## SusC homolog (BT_3958), Bacteroides thetaiotaomicron

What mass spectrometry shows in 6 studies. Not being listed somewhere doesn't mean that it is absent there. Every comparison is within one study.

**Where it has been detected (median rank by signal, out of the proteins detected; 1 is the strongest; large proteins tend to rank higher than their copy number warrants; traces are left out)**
* cultured cells [#280 of 2000 (3 studies, 200 to 880)]
* cultured cells (Bacteroides thetaiotaomicron with Agathobacter rectalis) [#740 of 2000 (1 study)]

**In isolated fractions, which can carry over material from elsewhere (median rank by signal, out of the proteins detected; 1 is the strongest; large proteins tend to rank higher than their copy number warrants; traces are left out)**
* cultured cells, outer membrane vesicles [#26 of 760 (1 study)]
* cultured cells, membranes [#320 of 3200 (1 study)]

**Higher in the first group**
* Bacteroides thetaiotaomicron VPI-5482 cultures in minimal medium; egg-white protein vs glucose as sole carbon source: 15-fold (n=3)
* Bacteroides thetaiotaomicron VPI-5482 cultures in minimal medium; mucin vs glucose as sole carbon source: 5.8-fold (n=3)
* Bacteroides thetaiotaomicron VPI-5482 cultures in minimal medium; soy protein vs glucose as sole carbon source: 5-fold (n=3)
* Bacteroides thetaiotaomicron VPI-5482 cultures in minimal medium; yeast protein vs glucose as sole carbon source: 4.8-fold (n=3)
* Bacteroides thetaiotaomicron VPI-5482 cultures in minimal medium; egg-white protein vs yeast protein as sole carbon source: 3-fold (n=4)
* whole cells of Bacteroides thetaiotaomicron VPI-5482; ppGpp0 in rokA deletion vs rokA deletion alone: 1.9-fold (n=5)

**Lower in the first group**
* outer membrane vesicles from cultures of Bacteroides thetaiotaomicron VPI-5482; glucose-6-phosphate dehydrogenase (BT1221) deletion vs wild type: 3.9-fold (n=5)
* whole cells of Bacteroides thetaiotaomicron VPI-5482; BT1221 (G6PDH) deletion vs wild type: 2.7-fold (n=6)
* whole cells of Bacteroides thetaiotaomicron VPI-5482; rokA (glucokinase) deletion vs wild type: 2.7-fold (n=5)
* whole cells of Bacteroides thetaiotaomicron VPI-5482; rokA deletion in ppGpp0 background vs ppGpp0 alone: 1.7-fold (n=6)